Title: hsp-17, SHSP domain-containing protein, Caenorhabditis elegans [Q20660]

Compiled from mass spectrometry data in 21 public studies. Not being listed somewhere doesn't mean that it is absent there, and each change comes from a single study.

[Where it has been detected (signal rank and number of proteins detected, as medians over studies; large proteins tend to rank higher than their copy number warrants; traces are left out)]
* whole organism	#910 of 3800 (5 studies, 450 to 1200)
* whole body	#1100 of 5100 (4 studies, 710 to 2400)
* adult worm	#730 of 1900 (1 study)
* whole animal	#1500 of 5000 (3 studies, 1000 to 2600)
* intestine	#1000 of 2100 (1 study)
* L4 larva	#910 of 1700 (1 study)
* gonad	#1500 of 2500 (1 study)
* young adult	#2600 of 5200 (2 studies, 1800 to 3400)

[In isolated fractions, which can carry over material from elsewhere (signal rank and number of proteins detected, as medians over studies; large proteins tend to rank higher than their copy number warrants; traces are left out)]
* whole-animal lysate, insoluble fraction	#360 of 2700 (1 study)

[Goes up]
* adult day 10 vs adult day 1 — single whole adult Caenorhabditis elegans worms — 4.4x (n=10)
* adult day 5 vs adult day 1 — single whole adult Caenorhabditis elegans worms — 2.8x (n=11)
* adult day 10 vs adult day 5 — single whole adult Caenorhabditis elegans worms — 1.5x (n=10)
* UV-B (60 mJ/cm2, 6 h) vs mock treatment — whole L1 larvae of Caenorhabditis elegans lin-52(n771) mutants — 1.5x (n=5)
* daf-2(e1370) vs wild type, both at day 15 of adulthood — whole adult C. elegans worms — 1.7x (n=4)
* tif-1A RNAi vs control RNAi at adult day 12 — whole adult Caenorhabditis elegans worms fed E. coli HT115 — 1.6x (n=5)
* 200 µg/mL silica nanoparticles vs water mock control — whole 4-day-old adult Caenorhabditis elegans EG1285 unc-47p::GFP GABAergic reporter worms — 2.2x (n=6)
* D76N β2-microglobulin expression vs control strain — whole day-5 adult Caenorhabditis elegans (smg-1 background strain PD8120) grown at 25°C — 2.3x (n=3)
* cisplatin (300 ug/ml, 6 h) vs untreated — 1-day-old adult Caenorhabditis elegans wild-type worms — 1.9x (n=4)
* cisplatin (300 ug/ml, 6 h) vs untreated, in sek-1 mutants — 1-day-old adult Caenorhabditis elegans sek-1 mutant worms — 1.4x (n=4)

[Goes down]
* ncl-1 RNAi vs control RNAi at adult day 6 — whole adult Caenorhabditis elegans worms fed E. coli HT115 — 1.5x (n=5)

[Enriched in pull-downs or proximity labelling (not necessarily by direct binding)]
* Sip1 pull-down vs pre-immune serum control, at 20 °C — antiserum co-immunoprecipitations from lysate of mixed-stage Caenorhabditis elegans worms — 43x (n=3)
* Hsp16.2 pull-down vs pre-immune serum control, at 20 °C — antiserum co-immunoprecipitations from lysate of mixed-stage Caenorhabditis elegans worms — 39x (n=3)
* Sip1 pull-down vs pre-immune serum control, at 37 °C — antiserum co-immunoprecipitations from lysate of mixed-stage Caenorhabditis elegans worms — 7x (n=3)
* Hsp16.2 pull-down vs pre-immune serum control, at 37 °C — antiserum co-immunoprecipitations from lysate of mixed-stage Caenorhabditis elegans worms — 30x (n=3)
* ENDU-2::EGFP pull-down vs control pull-down — anti-GFP immunoprecipitates from Caenorhabditis elegans animals — quantified only in ENDU-2 IP (n=2)

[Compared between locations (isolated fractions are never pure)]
* gonad vs intestine, single-worm tissue — Caenorhabditis elegans — 2x lower (n=6)
* gonad vs intestine, tissue pooled from five worms — Caenorhabditis elegans — 3.2x lower (n=4)
* gonad vs intestine — Caenorhabditis elegans — 5.9x lower (n=3)

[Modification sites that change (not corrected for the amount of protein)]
* K91 ubiquitination (diGly remnant on lysine) (Q7JP52): rpn-6 RNAi vs empty-vector RNAi — whole day-5 adult Caenorhabditis elegans worms — 1.8x higher (n=3)